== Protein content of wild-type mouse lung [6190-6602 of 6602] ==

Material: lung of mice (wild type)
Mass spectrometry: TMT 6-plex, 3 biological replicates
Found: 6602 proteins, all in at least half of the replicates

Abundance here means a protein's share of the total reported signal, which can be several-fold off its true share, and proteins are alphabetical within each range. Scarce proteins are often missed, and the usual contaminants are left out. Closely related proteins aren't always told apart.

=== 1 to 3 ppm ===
Aars2; Acvr1b; Adrb1; Ank3; Aqp4; Arg1; Arhgap22; Arhgef10l; Camsap1; Capn7; Cc2d2a; Ccdc33; Cep43; COA4; Csnk1g3; Ctbp2; Dazl; Dennd2a; Dlg5; Dnah1; Dnajb8; Dnajc28.
Dph6; Exd2; Fam219b; Fam221a; Fdft1; Fhip1b; Galnt3; Gapdhs; Gprc5b; Helb; Hhip; Hus1; Ifi211; Impact; Ino80; Irf2; Itm2a; Kctd7; Kmt2e; Kmt5a; Kynu; Maff.
Med24; Morc2a; Msln; Mtpap; Mtrfr; Mturn; Napepld; Nhej1; Nkap; Nnmt; Nrde2; Ntaq1; Patl1; Pik3r2; Pitpnc1; Plcl2; Ppp1r3a; Ppp2r5b; Ptprs; Purg; Pycr1; Retreg2.
Retsat; Rif1; Rilp; Rpgrip1l; Rufy3; S100b; Senp1; Sgca; Smarcd3; Sp2; Tarbp2; Thsd1; Tnfaip8l3; Tnnc2; Trim11; Tsc1; Ttc21b; Txlnb; Ubtd2; Upf1; Usp18; Usp38.
Vamp2.

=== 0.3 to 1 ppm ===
Abr; Ackr3; Acot4; Afap1; Agtpbp1; Akap8l; Amer1; Amot; Amotl2; Angptl2; Ank1; Atad2; Atg2b; Atg4a; Atp2b2; Bahd1.
Bcl7a; Bicral; Bmper; Bpifb9a; Bpnt2; C8a; Card10; Casp9; Castor1; Ccdc28b; Ccdc85c; Cdk2ap1; Cenpb; Cep68; Chchd4; Chd6.
Chdh; Chga; Chpt1; Cir1; Col2a1; Coq7; Creg1; Crlf1; Csnk1g1; Ctdspl2; Ctu2; Cybrd1; Cyp26b1; Dact3; Dctpp1; Ddr2.
Ddx10; Ddx52; Dlgap2; Dnah8; Dnaja3; Dnajb5; Dnm3; Dock10; Dph5; Dpy19l4; Drc1; Drp2; Dusp6; Ebag9; Efhd1; Ell.
Enpp2; Ensa; Fam241a; Fbn2; Fbxo10; Fggy; Fgl2; Fhod3; Fmn1; Fnbp4; Foxj2; Fto; Fuom; Gbp1; Gfpt2; Gprasp1.
Gpsm2; Grpel2; H2ac11; H2ac12; H2ac13; H2ac4; H2ac6; H2ac7; H2ac8; Haus3; Hist1h2af; Hist1h2an; Hist1h2ao; Hist1h2ap; Hmga1; Hook2.
Hp1bp3; Hpcal4; Ica1; Ift57; Ing1; Ints15; Iqsec2; Isg20; Itch; Itfg2; Jmy; Kansl3; Kat5; Katnip; Kdm3a; Kif23.
Kmt2c; Kras; Lca5; Lrrc8d; Lsm1; Lyz1; Man2a2; Map1lc3a; Map4; Med21; Med7; Mef2d; Met; Mfsd12; Mga; Mnat1.
Mr1; Mrps18a; Mrtfa; Ms4a4d; Mtmr1; Mtnd4l; Nbr1; Necap1; Nectin4; Nfatc2ip; Nhsl3; Npdc1; Nrf1; Nudt11; ODAD3; Otud3.
Pcmtd1; Pdcd7; Peg3; Phf8; Pik3ip1; Pja2; Plekha7; Pllp; Plxna2; Pmm1; Podxl2; Pole4; Pomgnt1; Ppfibp2; Ppp2r2c; Prim1.
Prim2; Prr14; Psd4; Ptpn18; Ptprq; Pus7l; Q3UE31 (Uncharacterized protein KIAA0930 homolog); R3hdm4; Rapgef2; Rassf7; Rb1; Rbm43; Rffl; Ring1; Rnf6; Rnpc3.
Rpusd2; Rrad; Rxrb; Ryr1; Scn9a; Sdc1; Sema3f; Senp7; Sepsecs; Sesn1; Siae; Siglec1; Slc1a3; Slc20a1; Slc25a17; Slc26a6.
Slc33a1; Smim13; Spart; Spast; Spc24; Speg; Spred1; Stap1; Stxbp1; Surf2; Syt15; Tacc2; Tada3; Taf1; Tcaf2; Tead1.
Ticam2; Tinagl1; Tmem175; Tmem230; Tmem26; Tmem260; Tnip2; Tnks; Tox4; Tp53; Traf1; Treml1; Trim24; Trim47; Tsr3; Tubgcp6.
Txndc11; Txndc15; Ubn1; Usp13; Usp19; Usp20; Utp15; Utp25; Utp3; Vmp1; Wdr19; Xpr1; Xrcc4; Zap70; Zc3h6; Zc3h8.
Zcchc2; Zfp62; Zmynd11; Zzz3.

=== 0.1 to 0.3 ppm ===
Adat3; Anks3; Anks6; Asap3; Atg2a; Bbx; Bcor; Brd8.
Brsk1; Btbd9; Cd109; Cdk5rap2; Cenpe; Dapk3; Ddx31; Ecd.
Esrp1; Esyt3; Fgfrl1; Fhip1a; Gmip; Gna15; H2ax; Hgfac.
Hmcn1; Itga3; Kiaa0319l; Kif2a; Lmbrd1; Mcrs1; Meis2; Myo15a.
Naif1; Nlk; Nr2f6; Nt5dc3; Otud1; Pcsk1n; Pde8b; Plin1.
Plk1; Prpf18; Ptch1; Pxn; R3hcc1l; Ric1; Rps6ka2; Smn1.
Snupn; Tcp11l2; Thbs4; Tmem47; Tut1; Vars2; Wdtc1; Zrsr2-ps1.

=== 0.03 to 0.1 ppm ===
Camkk2; Ccdc126; Cd99; Cdk13; Dcaf6; Dvl1; F8; Hells; Nefm; Polrmt; Psen2; Qsox1; Scai; Sema4c; Slc2a13; Snapc2; Ssbp2; Tchp; Yipf1; Zscan21.

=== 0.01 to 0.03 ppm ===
Atp8b2; Cdh4; Epb41l3.

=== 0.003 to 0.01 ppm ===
Pak3.